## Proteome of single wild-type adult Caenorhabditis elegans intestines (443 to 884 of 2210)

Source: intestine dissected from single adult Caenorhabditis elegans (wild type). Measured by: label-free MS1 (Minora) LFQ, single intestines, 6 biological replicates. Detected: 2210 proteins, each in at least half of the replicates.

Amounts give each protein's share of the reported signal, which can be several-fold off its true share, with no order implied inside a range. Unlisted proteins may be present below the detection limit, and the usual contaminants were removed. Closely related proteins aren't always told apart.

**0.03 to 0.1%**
DUF5110 domain-containing protein (aagr-3) [Q20239]; ABC transporter, class F (abcf-2) [G5EFG4]; Acyl CoA DeHydrogenase (acdh-3) [O44549]; Acyl-coenzyme A oxidase acox-1.1 (acox-1.1) [O62140]; Fatty Acid CoA Synthetase family (acs-14) [Q19339]; Peptidase A1 domain-containing protein (asp-13) [Q22972]; GB1/RHD3-type G domain-containing protein (atln-1) [Q9BMU4]; Putative endoplasmic reticulum metallopeptidase 1-A (B0495.7) [Q09216]; T-complex protein 1 subunit zeta (cct-6) [P46550]; Nucleolar protein 16 (CELE_F49E2.5) [A0A4V0IKJ7]; Secreted protein (CELE_F59B1.2) [O61880]; formate--tetrahydrofolate ligase (CELE_K07E3.4) [Q21284]; CUB_2 domain-containing protein (CELE_K08D8.6) [G5ECH9]; AMP_N domain-containing protein (CELE_K12C11.1) [O44995]; Alanine--glyoxylate aminotransferase 2, mitochondrial (CELE_T09B4.8) [O02158]; GP-PDE domain-containing protein (CELE_T12B3.3) [Q9UAW8]; RNA helicase (CELE_Y65B4A.6) [Q9BL61]; Cytochrome c oxidase polypeptide VIIc (cox-7c) [O18687]; Cathepsin Z-1 (cpz-1) [G5EGP8]; CYtochrome P450 family (cyp-25a2) [Q27476]; RNA helicase (ddx-17) [Q9XUW5]; Uncharacterized oxidoreductase F53C11.3 (decr-1.1) [Q93761]; Long chain fatty acid elongase 5 (elo-5) [Q20300]; Eukaryotic peptide chain release factor subunit 1 (erfa-1) [O16520]; Actin-depolymerizing factor 1, isoforms a/b (F53E2.2) [Q07750].
peptidylprolyl isomerase (fkb-2) [Q9U2Q8]; Folate-like transporter 2 (folt-2) [O45166]; 14-3-3-like protein 2 (ftt-2) [Q20655]; Rab GDP dissociation inhibitor (gdi-1) [Q2V4S2]; Aspartate aminotransferase (got-2.2) [Q17994]; Histone H2A (his-3) [P09588]; Endoplasmic reticulum chaperone BiP homolog (hsp-4) [P20163]; Bifunctional glyoxylate cycle protein (icl-1) [Q10663]; MIF4G domain-containing protein (ifg-1) [A0A486WX07]; cAMP-dependent protein kinase regulatory subunit (kin-2) [P30625]; Leucine aminopeptidase 1 (lap-1) [P34629]; La-related protein 1 (larp-1) [D5MCN2]; Electron transfer flavoprotein-ubiquinone oxidoreductase, mitochondrial (let-721) [Q11190]; Lamin-1 (lmn-1) [Q21443]; LAMP family protein lmp-1 (lmp-1) [Q11117]; Probable NADH dehydrogenase [ubiquinone] 1 alpha subcomplex subunit 5 (ndua-5) [Q18359]; NADH dehydrogenase [ubiquinone] 1 beta subcomplex subunit 10 (ndub-10) [Q93831]; NADH dehydrogenase [ubiquinone] 1 beta subcomplex subunit 6 (ndub-6) [Q23597]; Sodium/potassium-transporting ATPase subunit beta-1 (nkb-1) [Q93235]; Nematode Specific Peptide family (nspg-10) [Q19591]; Propionyl-CoA carboxylase alpha chain, mitochondrial (pcca-1) [Q19842]; Propionyl Coenzyme A Carboxylase Beta subunit (pccb-1) [Q20676]; Prolyl Carboxy Peptidase like (pcp-4) [Q9GRV9]; PERMeable eggshell (perm-4) [O44144]; Probable phosphoglycerate kinase (pgk-1) [P91427].
Peroxisomal Membrane Protein related (pmp-1) [Q18597]; Prion-like-(Q/N-rich)-domain-bearing protein (pqn-52) [G4SL51]; 26S proteasome non-ATPase regulatory subunit 1 (rpn-2) [Q18115]; 40S ribosomal protein S30 (rps-30) [Q18231]; 26S proteasome regulatory subunit 8 (rpt-6) [Q9XTT9]; Mitochondrial dicarboxylate carrier (slc-25a10) [G5EE96]; Serine palmitoyltransferase 3 (sptl-3) [Q9XVI6]; Succinate--CoA ligase (sucl-2) [O02642]; Acetoacetyl-CoA synthetase (sur-5) [Q21166]; Triosephosphate isomerase (tpi-1) [Q10657]; Translocon-associated protein subunit gamma (trap-3) [Q95XS1]; Putative UDP-glucuronosyltransferase ugt-46 (ugt-46) [Q10941].

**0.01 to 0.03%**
Endoplasmic reticulum transmembrane protein (4D656) [G5EBI0]; Alanine--tRNA ligase, cytoplasmic (aars-2) [O01541]; ABC transporter, class E (abce-1) [Q9U2K8]; ABC transporter, class F (abcf-1) [Q19554]; ABC Transporter family (abt-4) [Q9TXV8]; Acyl-CoA dehydrogenase family member 11 (acdh-11) [Q9XWZ2]; Acyl CoA DeHydrogenase (acdh-9) [Q95YB2]; ACaD (ACAD, acyl-CoA Dehydrogenase) Sequence homolog (acds-10) [O01590]; Putative 1-acyl-sn-glycerol-3-phosphate acyltransferase acl-1 (acl-1) [Q93841]; Putative 1-acyl-sn-glycerol-3-phosphate acyltransferase acl-2 (acl-2) [Q22267]; Dihydroxyacetone phosphate acyltransferase (acl-7) [G5EFP8]; Probable acyl-coenzyme A oxidase acox-1.5 (acox-1.5) [P34355].
Fatty Acid CoA Synthetase family (acs-1) [Q9UAV8]; Acetyl-coenzyme A synthetase (acs-19) [Q18496]; Fatty Acid CoA Synthetase family (acs-4) [Q20121]; Adenylosuccinate lyase (adsl-1) [Q21774]; Adenylosuccinate synthetase (adss-1) [P91134]; Aldedh domain-containing protein (alh-12) [Q7Z1Q3]; 10-formyltetrahydrofolate dehydrogenase (alh-3) [G5ECV9]; Apoptosis-linked gene 2-interacting protein X 1 (alx-1) [P34552]; FoP_duplication domain-containing protein (aly-3) [Q21559]; AP complex subunit beta (apb-1) [Q9N4F3]; Xaa-Pro aminopeptidase app-1 (app-1) [O44750]; ADP-ribosylation factor (arf-3) [G5EFK4].
Probable ATP synthase subunit g 1, mitochondrial (asg-1) [P90921]; ATPase asna-1 (asna-1) [P30632]; Bifunctional purine biosynthesis protein ATIC (atic-1) [Q95QQ4]; Probable 3-hydroxyisobutyrate dehydrogenase, mitochondrial (B0250.5) [Q9XTI0]; Uncharacterized protein C03F11.3 (C03F11.3) [Q11124]; EGF-like domain-containing protein (C05D12.3) [Q6A4V9]; DUF3598 domain-containing protein (C05D2.8) [O45136]; N-acyl-aliphatic-L-amino acid amidohydrolase (C06A6.4) [Q5WRS4]; Probable protein disulfide-isomerase A4 (C14B9.2) [P34329]; NADH dehydrogenase [ubiquinone] 1 beta subcomplex subunit 9 (C16A3.5) [Q18036]; Conserved domain protein (C18E9.5) [Q18091]; VWFA domain-containing protein (C24B9.3) [O76430].
Serine protease K12H4.7 (C26B9.5) [Q18198]; DeHydrogenases, Short chain (C30G12.2) [Q09486]; D-3-phosphoglycerate dehydrogenase (C31C9.2) [O17626]; alanine transaminase (C32F10.8) [O01685]; GrpE protein homolog, mitochondrial (C34C12.8) [Q18421]; Thioredoxin domain-containing protein (C35B1.5) [O45060]; Probable UDP-N-acetylglucosamine pyrophosphorylase (C36A4.4) [Q18493]; EGF-like domain-containing protein (C49C3.4) [Q9XUF9]; Putative carbonic anhydrase 3 (cah-3) [Q27504]; Cullin-associated NEDD8-dissociated protein 1 (cand-1) [G5ED41]; Protein LSM14 homolog car-1 (car-1) [Q9XW17]; T-complex protein 1 subunit alpha (cct-1) [P41988].
T-complex protein 1 subunit gamma (cct-3) [Q9N4J8]; T-complex protein 1 subunit delta (cct-4) [P47208]; T-complex protein 1 subunit epsilon (cct-5) [P47209]; T-complex protein 1 subunit eta (cct-7) [Q9TZS5]; T-complex protein 1 subunit theta (cct-8) [Q9N358]; CaDmium Responsive (cdr-6) [G5EET3]; Phosphoacetylglucosamine mutase (CELE_F21D5.1) [Q19680]; Signal recognition particle 54 kDa protein (CELE_F21D5.7) [G5EE80]; Lipase_3 domain-containing protein (CELE_F28H7.3) [Q19891]; Mitochondrial import inner membrane translocase subunit Tim21 (CELE_F32A11.1) [O62198]; TPR_REGION domain-containing protein (CELE_F33H2.6) [O62216]; CUB_2 domain-containing protein (CELE_F35E12.10) [O02362].
Amino_oxidase domain-containing protein (CELE_F37C4.6) [O61196]; SRP54 domain-containing protein (CELE_F38A1.8) [G4RYA5]; Protein CDV3 homolog (CELE_F42A10.5) [Q20310]; MD-2-related lipid-recognition domain-containing protein (CELE_F42A10.6) [Q20311]; Insulin-degrading enzyme (CELE_F44E7.4) [O16249]; Cytochrome b-c1 complex subunit 8 (CELE_F45H10.2) [O45525]; AMPK1_CBM domain-containing protein (CELE_F46H5.7) [H2L049]; SH3 domain-containing protein (CELE_F49E2.2) [A6ZJ46]; Ribosomal L1 domain-containing protein (CELE_F53F4.11) [Q20720]; Disease resistance R13L4/SHOC-2-like LRR domain-containing protein (CELE_F56A8.3) [Q95ZS5]; NLPC_P60 domain-containing protein (CELE_H03A11.2) [G5EFE3]; 30S ribosomal protein S15 (CELE_M02H5.8) [A0A0K3AVS5].
phosphoglucomutase (alpha-D-glucose-1,6-bisphosphate-dependent) (CELE_R05F9.6) [Q21742]; Thioredoxin domain-containing protein (CELE_R05H5.3) [Q21763]; Pept_C1 domain-containing protein (CELE_R07E3.1) [Q21810]; EGF-like domain-containing protein (CELE_R08E3.1) [Q21850]; CUB domain-containing protein (CELE_R10H10.3) [Q21916]; MIR domain-containing protein (CELE_R12E2.13) [O61793]; ribose-phosphate diphosphokinase (CELE_R151.2) [Q6AHR3]; MFS domain-containing protein (CELE_T08B1.1) [A0A0K3AVV4]; VWFA domain-containing protein (CELE_T19D12.4) [O76836]; Hypoxia up-regulated protein 1 (CELE_T24H7.2) [Q22758]; OBG-type G domain-containing protein (CELE_T28D6.6) [G5EGL2]; Lysosome-Related Organelle protein (CELE_W05H9.1) [Q23179].
Retinoid-inducible serine carboxypeptidase (CELE_Y32F6A.5) [G5EDP0]; 3-dehydrosphinganine reductase (CELE_Y37E11AM.3) [U4PBL3]; Phosphoglucomutase-2 (CELE_Y43F4B.5) [O45934]; DeHydrogenases, Short chain (CELE_Y47G6A.22) [Q8MXS8]; Lipase_3 domain-containing protein (CELE_Y49E10.16) [Q9XTU5]; FH2 domain-containing protein (CELE_Y55F3AM.13) [Q9N362]; M20_dimer domain-containing protein (CELE_Y71H2AM.11) [Q9BL46]; Protein F37C4.5 (CELE_ZK1055.7) [O76449]; Glucosidase 2 subunit beta (CELE_ZK1307.8) [G5EC87]; CSD domain-containing protein (cey-2) [P91306]; ATP-dependent RNA helicase cgh-1 (cgh-1) [Q95YF3]; MICOS complex subunit MIC19 (chch-3) [Q21551].
COP9/Signalosome and eIF3 complex-shared subunit 1 (cif-1) [Q94261]; CDGSH iron-sulfur domain-containing protein 2 homologue (cisd-1) [A7LPG5]; CDGSH Iron Sulfur Domain protein homolog (cisd-3.2) [Q9BKQ9]; C-type lectin domain-containing protein (clec-150) [O44871]; C-type LECtin (clec-50) [Q9XUL7]; Clathrin light chain (clic-1) [P90961]; Clustered mitochondria protein homolog (clu-1) [P34466]; Calnexin (cnx-1) [P34652]; Coatomer subunit beta (copb-1) [Q9TYL9]; Probable coatomer subunit delta (copd-1) [Q09236]; Coatomer subunit epsilon (cope-1) [O62246]; Cytochrome OXidase assembly protein (cox-5b) [P90849].
COX6C domain-containing protein (cox-6c) [O76367]; CPN-1 (cpn-1) [G5EFB5]; Gut-specific cysteine proteinase (cpr-1) [P25807]; Cathepsin B-like cysteine proteinase 5 (cpr-5) [P43509]; Cathepsin B-like cysteine proteinase 6 (cpr-6) [P43510]; cathepsin X (cpz-2) [P92005]; Conserved regulator of innate immunity protein 3 (cri-3) [Q21018]; Piwi domain-containing protein (csr-1) [H2KZD5]; Cytochrome c oxidase subunit 1 (ctc-1) [P24893]; CTP synthase (ctps-1) [A0A8S4QD99]; Peptidyl-prolyl cis-trans isomerase 1 (cyn-1) [P52009]; CYtochrome P450 family (cyp-35a2) [O02628].
CYtochrome P450 family (cyp-35c1) [G5ECD0]; Cytochrome b5 heme-binding domain-containing protein (cytb-5.1) [Q93315]; Cytochrome b5 heme-binding domain-containing protein (cytb-5.2) [O01816]; Co-chaperone protein daf-41 (daf-41) [Q23280]; Mitochondrial import inner membrane translocase subunit Tim8 (ddp-1) [Q9N408]; Dihydroorotate dehydrogenase (quinone), mitochondrial (dhod-1) [O01815]; Dehydrogenase/reductase SDR family member 4 (dhrs-4) [G5EGA6]; DeHydrogenases, Short chain (dhs-9) [Q9N538]; Protein dif-1 (dif-1) [Q27257]; Putative H/ACA ribonucleoprotein complex subunit 4 (dkc-1) [O17919]; DNaJ domain (Prokaryotic heat shock protein) (dnj-12) [O45502]; DnaJ homolog dnj-20 (dnj-20) [Q8MPX3].
J domain-containing protein (dnj-29) [Q9U1V9]; J domain-containing protein (dnj-7) [P91189]; Downstream Of DAF-16 (Regulated by DAF-16) (dod-19) [O61874]; Dolichol-phosphate mannosyltransferase subunit 1 (dpm-1) [Q9TYJ7]; Dietary restriction down regulated (drd-5) [Q20840]; ACB domain-containing protein (ech-4) [Q09603]; Enoyl-CoA Hydratase (ech-5) [O45106]; Enoyl-CoA Hydratase (ech-7) [Q9NEZ8]; Probable elongation factor 1-beta/1-delta 1 (eef-1B.1) [P34460]; Eukaryotic translation initiation factor 2 subunit 1 (eif-2alpha) [Q9BKU3]; protein-synthesizing GTPase (eif-2gamma) [Q95XR0]; Eukaryotic translation initiation factor 3 subunit B (eif-3.B) [Q9XWI6].
Eukaryotic translation initiation factor 3 subunit D (eif-3.D) [P30642]; Eukaryotic translation initiation factor 3 subunit E (eif-3.E) [O61820]; Eukaryotic translation initiation factor 3 subunit G (eif-3.G) [Q19706]; Eukaryotic translation initiation factor 3 subunit H (eif-3.H) [O01974]; Eukaryotic translation initiation factor 3 subunit I (eif-3.I) [Q965S8]; Eukaryotic translation initiation factor 3 30 kDa subunit (eif-3.j) [Q9XWP7]; Eukaryotic translation initiation factor 3 subunit L (eif-3.L) [Q95QW0]; ER membrane protein complex subunit 1 (emc-1) [H2L0C0]; Endoribonuclease (endu-2) [Q9GYM9]; Laminin-like protein epi-1 (epi-1) [Q21313]; Tr-type G domain-containing protein (erfa-3) [O45622]; Uncharacterized protein F07F6.4 (F07F6.4) [Q09531].
GILT-like protein F37H8.5 (F37H8.5) [O17861]; Fatty acid amide hydrolase 1 (faah-1) [Q17449]; Amidase domain-containing protein (faah-2) [Q17447]; Fumarylacetoacetase (fah-1) [Q94272]; Fatty Acid/Retinol binding protein (far-6) [Q9XUB7]; phenylalanine--tRNA ligase (fars-1) [Q9GYS8]; Phenylalanine--tRNA ligase beta subunit (fars-3) [Q19713]; Delta(6)-fatty-acid desaturase fat-3 (fat-3) [Q23221]; Delta(9)-fatty-acid desaturase fat-7 (fat-7) [G5EGH6]; fructose-bisphosphatase (fbp-1) [G5EBJ7]; peptidylprolyl isomerase (fkb-1) [Q20107]; peptidylprolyl isomerase (fkb-6) [O45418].
UDP-glucose 4-epimerase (gale-1) [Q564Q1]; Probable H/ACA ribonucleoprotein complex subunit 1-like protein (garr-1) [Q9TYK1]; Glycine--tRNA ligase (gars-1) [Q10039]; Glycine cleavage system H protein (gcsh-1) [O62122]; Glycine cleavage system H protein (gcsh-2) [Q20634]; Gut esterase 1 (ges-1) [Q04457]; GEI-4 (Four) Interacting protein (gfi-1) [Q94246]; Elongation factor G, mitochondrial (gfm-1) [Q9XV52]; GMP reductase (gmpr-1) [O16294]; Aspartate aminotransferase, cytoplasmic (got-1.2) [Q22067]; Probable glycerol-3-phosphate dehydrogenase 2 (gpdh-2) [P34517]; Probable glycerol-3-phosphate dehydrogenase, mitochondrial (gpdh-3) [P90795].
Glucose-6-phosphate isomerase (gpi-1) [Q7K707]; Glutathione peroxidase 2 (gpx-2) [O62327]; Serine/threonine-protein phosphatase PP1-beta (gsp-2) [P48727]; Glucose-6-phosphate 1-dehydrogenase (gspd-1) [Q27464]; Glutathione reductase, mitochondrial (gsr-1) [Q93379]; Glutathione S-transferase P (gst-1) [P10299]; Glutathione S-Transferase (gst-27) [Q9NAB3]; Probable glutathione S-transferase gst-36 (gst-36) [Q09607]; Probable glutathione S-transferase 7 (gst-7) [P91253]; Ras GTPase-activating protein-binding protein gtbp-1 (gtbp-1) [Q21351]; GYF domain-containing protein gyf-1 (gyf-1) [Q09237]; ABC-type antigen peptide transporter (haf-4) [Q9TZD9].
Histidine--tRNA ligase (hars-1) [P34183]; STI1 domain-containing protein (hip-1) [G5EE04]; Histone H3 (his-40) [K7ZUH9]; 4-hydroxyphenylpyruvate dioxygenase (hpd-1) [Q22633]; CUB_2 domain-containing protein (hpo-6) [Q95Y17]; Very-long-chain (3R)-3-hydroxyacyl-CoA dehydratase hpo-8 (hpo-8) [O17040]; Hypoxanthine phosphoribosyltransferase (hprt-1) [Q9NF11]; Aspartic protease 10 (hrg-7) [Q18020]; Heterogeneous nuclear RibonucleoProtein (HnRNP) R homolog (hrpr-1) [Q9NLD1]; Histone H2A.V (htz-1) [Q27511]; Heavy chain, Unconventional Myosin (hum-5) [G5ECZ0]; Isocitrate dehydrogenase (idh-2) [O17643].
Probable isocitrate dehydrogenase [NAD] subunit beta, mitochondrial (idhb-1) [Q93353]; Isocitrate dehydrogenase (idhg-1) [Q20049]; Eukaryotic translation initiation factor 5A-1 (iff-1) [P34563]; Eukaryotic translation initiation factor 5B (iffb-1) [G5EGT7]; Intermediate Filament Organize (ifo-1) [Q20330]; Intermediate filament protein ifp-1 (ifp-1) [Q09501]; ERGIC-53-like protein (ile-1) [G5EDE8]; lysozyme (ilys-5) [Q19698]; Intramembrane protease 2 (imp-2) [P49049]; Innexin (inx-15) [O61786]; 2,3-bisphosphoglycerate-independent phosphoglycerate mutase (ipgm-1) [G5EFZ1]; InTestinal NeureXin-like (itx-1) [O45000].
Probable calcium-binding mitochondrial carrier K02F3.2 (K02F3.2) [Q21153]; Casein kinase I isoform alpha (kin-19) [P42168]; Casein kinase II subunit alpha (kin-3) [P18334]; Laminin-like protein lam-2 (lam-2) [Q18823]; Fatty acid-binding protein homolog 3 (lbp-3) [Q20222]; Galectin (lec-5) [G5EFI4]; Probable galaptin lec-8 (lec-8) [Q09610]; Lipase lipl-5 (lipl-5) [O61866]; NADH dehydrogenase [ubiquinone] iron-sulfur protein 4, mitochondrial (lpd-5) [Q9N4L8]; Leuk-A4-hydro_C domain-containing protein (ltah-1.2) [O44183]; Lysozyme-like protein 7 (lys-7) [O16202]; LYSozyme (lys-8) [Q09975].
Mannosyl-oligosaccharide 1,2-alpha-mannosidase mans-2 (mans-2) [Q18788]; Microtubule-associated protein homolog maph-1.1 (maph-1.1) [P91859]; Isochorismatase domain-containing protein (marb-1) [Q20062]; Calcium-transporting ATPase (mca-3) [Q95XP5]; Tubulin alpha-3 chain (mec-12) [P91910]; Tubulin beta-1 chain (mec-7) [P12456]; Malic enzyme (men-1) [Q9U296]; Probable methylmalonyl-CoA mutase, mitochondrial (mmcm-1) [Q23381]; MICOS complex subunit MIC27 (moma-1) [Q21154]; Probable mitochondrial pyruvate carrier 1 (mpc-1) [Q21828]; MercaptoPyruvate SulfurTransferase homolog (mpst-3) [H9G340]; MiTochondrial Carrier Homolog (mtch-1) [H2KYJ5].
Methionine synthase reductase (mtrr-1) [Q17574]; Asparagine--tRNA ligase, cytoplasmic (nars-1) [Q19722]; Acyl carrier protein (ndab-1) [Q9U241]; Probable NADH dehydrogenase [ubiquinone] 1 alpha subcomplex subunit 12 (ndua-12) [Q9N2W7]; NADH dehydrogenase [ubiquinone] 1 alpha subcomplex subunit 13 (ndua-13) [O44955]; NADH dehydrogenase [ubiquinone] 1 alpha subcomplex subunit 2 (ndua-2) [Q9XWG2]; NADH dehydrogenase [ubiquinone] 1 alpha subcomplex subunit 7 (ndua-7) [O02267]; NADH dehydrogenase [ubiquinone] 1 alpha subcomplex subunit 8 (ndua-8) [Q9BL03]; NADH dehydrogenase [ubiquinone] 1 beta subcomplex subunit 11, mitochondrial (ndub-11) [O44509]; NADH dehydrogenase [ubiquinone] 1 beta subcomplex subunit 3 (ndub-3) [Q18095]; NADH dehydrogenase [ubiquinone] 1 beta subcomplex subunit 5, mitochondrial (ndub-5) [H2KYV1]; NADH dehydrogenase [ubiquinone] 1 beta subcomplex subunit 7 (ndub-7) [P90789].
NADH dehydrogenase [ubiquinone] 1 beta subcomplex subunit 8, mitochondrial (ndub-8) [Q9XWJ5]; NADH dehydrogenase [ubiquinone] 1 subunit C2 (nduc-2) [Q9BL33]; Probable NADH dehydrogenase [ubiquinone] iron-sulfur protein 7, mitochondrial (nduf-7) [Q94360]; Annexin (nex-1) [G5EEA8]; Na(+)/H(+) exchanger protein 2 (nhx-2) [Q8T5S1]; Probable glycylpeptide N-tetradecanoyltransferase (nmt-1) [P46548]; Nucleolar GTP-binding protein 1 (nog-1) [O44411]; Nicalin (nra-2) [A5JYX8]; Nose resistant to fluoxetine protein 5 (nrf-5) [Q93796]; Nose resistant to fluoxetine protein 6 (nrf-6) [Q09225]; Nematode Specific Peptide family (nspg-13) [Q95Y28]; Nematode Specific Peptide family (nspg-9) [O17954].
Deoxyribonuclease-2 (nuc-1) [Q17778]; Nucleolin homolog 1 (nucl-1) [O45181]; NADH dehydrogenase [ubiquinone] flavoprotein 1, mitochondrial (nuo-1) [Q17880]; NADH dehydrogenase [ubiquinone] 1 beta subcomplex subunit 4 (nuo-6) [Q23098]; Probable 2-oxoadipate dehydrogenase complex component E1 homolog (ogdh-2) [Q23629]; Dolichyl-diphosphooligosaccharide--protein glycosyltransferase subunit 2 (ostd-1) [P91390]; Probable serine/threonine-protein phosphatase PP2A regulatory subunit (paa-1) [Q09543]; Polyadenylate-binding protein (pab-2) [Q19579]; Probable multifunctional protein ADE2 (paic-1) [Q10457]; proline--tRNA ligase (pars-1) [Q22620]; Proteasome subunit alpha type-6 (pas-1) [O17586]; Proteasome subunit alpha type-4 (pas-3) [Q9N599].
Proteasome subunit alpha type-7 (pas-4) [Q95005]; Proteasome subunit alpha type-1 (pas-6) [O44156]; Proteasome subunit alpha type-3 (pas-7) [Q09583]; EF-hand domain-containing protein (pbo-1) [Q9N2Y1]; Proteasome subunit beta (pbs-1) [Q966I8]; Proteasome subunit beta (pbs-2) [O62102]; Proteasome subunit beta type-2 (pbs-4) [P91477]; Proteasome subunit beta type-1 (pbs-6) [P34286]; Proteasome subunit beta (pbs-7) [P90868]; Putative serine protease pcp-1 (pcp-1) [P34610]; p-GlycoProtein related (pgp-2) [A0A0K3AQN5]; Transcriptional activator plp-1 (plp-1) [Q94230].
Peroxisomal Membrane Protein related (pmp-2) [Q18598]; Phosphoethanolamine N-methyltransferase 1 (pmt-1) [Q23552]; Coronin-7 (pod-1) [K8ESK9]; Prion-like (glutamine/asparagine-rich) domain bearing protein pqn-59 (pqn-59) [O61708]; Probable peroxiredoxin prdx-3 (prdx-3) [Q21824]; ProteaSoME activator subunit (psme-3) [Q95PZ7]; 5C820 (pud-3) [G5EEV5]; pyrroline-5-carboxylate reductase (pycr-1) [Q21544]; Pyruvate kinase (pyk-2) [Q23539]; Ras-related protein Rab-10 (rab-10) [Q94148]; Ras-related protein rab-11.1 (rab-11.1) [O01803]; RAB family (rab-5) [P91857].
Ras-related protein rab-6.1 (rab-6.1) [P34213]; RAB family (rab-7) [Q23146]; UV excision repair protein RAD23 (rad-23) [Q23451]; GTP-binding nuclear protein ran-1 (ran-1) [O17915]; Probable arginine--tRNA ligase, cytoplasmic (rars-1) [Q19825]; TPR_REGION domain-containing protein (rmd-2) [Q8MQB5]; UTP--glucose-1-phosphate uridylyltransferase (rml-1) [Q9XUS5]; RNA-binding protein RO60 (rop-1) [Q27274]; Large ribosomal subunit protein eL28 (rpl-28) [Q21930]; 26S proteasome non-ATPase regulatory subunit 14 (rpn-11) [O76577]; 26S proteasome non-ATPase regulatory subunit 8 (rpn-12) [Q23449]; 26S proteasome non-ATPase regulatory subunit 3 (rpn-3) [Q04908].
PCI domain-containing protein (rpn-5) [Q19324]; Probable 26S proteasome regulatory subunit rpn-6.1 (rpn-6.1) [Q20938]; 26S proteasome non-ATPase regulatory subunit 6 (rpn-7) [Q20585]; MPN domain-containing protein (rpn-8) [O61792]; 26S proteasome non-ATPase regulatory subunit 13 (rpn-9) [Q22253]; 26S proteasome regulatory subunit 7 (rpt-1) [Q18787]; Probable 26S proteasome regulatory subunit 4 (rpt-2) [O16368]; Probable 26S proteasome regulatory subunit 6B (rpt-3) [P46502]; Probable 26S proteasome regulatory subunit 10B (rpt-4) [O17071]; 26S protease regulatory subunit 6A (rpt-5) [O76371]; Probable splicing factor, arginine/serine-rich 3 (rsp-3) [Q9NEW6]; Probable S-adenosylmethionine synthase 4 (sams-4) [P50306].
Small COPII coat GTPase SAR1 (sar-1) [Q23445]; Probable serine--tRNA ligase, cytoplasmic (sars-1) [Q18678]; Succinate dehydrogenase [ubiquinone] iron-sulfur subunit, mitochondrial (sdhb-1) [Q09545]; Signal peptidase complex catalytic subunit SEC11 (sec-11) [Q9N3D0]; Protein transport protein SEC23 (sec-23) [Q9U2Z1]; Yeast SEC homolog (sec-24.1) [Q19371]; Suppressor/enhancer of lin-12 protein 9 (sel-9) [O17528]; Thioredoxin reductase-like selenoprotein T homolog selt-1.1 (selt-1.1) [Q9U3N5]; Surfeit locus protein 4 homolog (sft-4) [Q18864]; Serine/threonine-protein kinase sgk-1 (sgk-1) [Q2PJ68]; SGTA_dimer domain-containing protein (sgt-1) [Q21746]; Stress-induced protein 1 (sip-1) [Q20363].
SLC (SoLute Carrier) homolog (slc-25a18.1) [Q93540]; Small nuclear ribonucleoprotein associated homolog 13 (snu-13) [Q21568]; Superoxide dismutase [Cu-Zn] (sod-1) [P34697]; Superoxide dismutase [Mn] 1, mitochondrial (sod-2) [P31161]; Signal peptidase complex subunit 2 (spcs-2) [Q9XWW1]; Signal peptidase complex subunit 3 (spcs-3) [P34525]; AFG3-like protein spg-7 (spg-7) [Q9N3T5]; Saposin B-type domain-containing protein (spp-14) [Q2XN18]; Serine palmitoyltransferase 2 (sptl-2) [Q20375]; Homologous to Drosophila SQD (Squid) protein (sqd-1) [Q4W5P0]; Signal recognition particle subunit SRP68 (srpa-68) [Q20822]; Signal recognition particle subunit SRP72 (srpa-72) [P91240].
Stress-induced-phosphoprotein 1 (sti-1) [O16259]; Dolichyl-diphosphooligosaccharide--protein glycosyltransferase subunit stt-3 (stt-3) [P46975]; Succinate--CoA ligase [GDP-forming] subunit beta, mitochondrial (sucg-1) [P53589]; Glucosamine-6-phosphate deaminase (T03F6.3) [Q9XVJ2]; Acidic leucine-rich nuclear phosphoprotein 32-related protein 2 (T19H12.2) [O01615]; Inosine-5'-monophosphate dehydrogenase (T22D1.3) [Q9GZH3]; Tubulin alpha chain (tba-4) [G5EDD4]; Tubulin beta chain (tbb-1) [O17921]; Protein tfg-1 (tfg-1) [Q9U1W1]; Mitochondrial import inner membrane translocase subunit tim-13 (tin-13) [O45319]; GOLD domain-containing protein (tmed-10) [Q20546]; GOLD domain-containing protein (tmed-4) [Q9U1Z4].
Mitochondrial import receptor subunit TOM40 homolog (tomm-40) [Q18090]; Mitochondrial import receptor subunit tomm-70 (tomm-70) [Q02335]; Elongation factor Ts, mitochondrial (tsfm-1) [Q20819]; TranSlocator PrOtein homolog (tspo-1) [C7FZU5]; Transthyretin-like protein 16 (ttr-16) [P55955]; Ubiquinol-Cytochrome c oxidoReductase complex (ucr-11) [Q8MXI1]; UDP-glucuronosyltransferase (ugt-26) [H2KYQ0]; Putative UDP-glucuronosyltransferase ugt-47 (ugt-47) [Q21706]; Uridine 5'-monophosphate synthase (umps-1) [G5EDZ2]; Ras-related protein Rab-2 (unc-108) [A0A2C9C2Y0]; Spectrin beta chain (unc-70) [E0AHA7]; Ubiquitin carboxyl-terminal hydrolase 14 (usp-14) [Q17361].
V-type proton ATPase 16 kDa proteolipid subunit c 1 (vha-1) [Q21898]; Major sperm protein (vpr-1) [O44782]; VWFA domain-containing protein (vwa-8) [Q19346]; Putative phospholipase B-like 1 (Y37D8A.2) [Q9XWV2]; Nucleoside hydrolase (Y43F8C.13) [Q9XWN7]; Probable arginine kinase ZC434.8 (ZC434.8) [Q27535]; Probable dolichyl-diphosphooligosaccharide--protein glycosyltransferase subunit 3 (ZK686.3) [P34669]; C2H2-type domain-containing protein (znf-622) [Q18037].